# Pseudomonas aeruginosa Putative hydrolase (PA14_46150)

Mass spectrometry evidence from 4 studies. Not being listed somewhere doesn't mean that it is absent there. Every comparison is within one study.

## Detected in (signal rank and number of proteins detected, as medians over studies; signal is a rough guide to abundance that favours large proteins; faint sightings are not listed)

- pellicle biofilm: #780 of 1800 (1 study)
- cultured cells: #1400 of 2800 (3 studies, 1000 to 2100)

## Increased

- 10 h vs 1 h of growth, in Pseudomonas aeruginosa PA14 liquid cultures: 2.2-fold (n=4)

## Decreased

- nutrient-replete growth vs 48 h nitrogen starvation, in Pseudomonas aeruginosa UCBPP-PA14 cells in MOPS minimal medium: 7.8-fold (n=4)
- 3 h vs 1 h of growth, in Pseudomonas aeruginosa PA14 liquid cultures: 3.7-fold (n=4)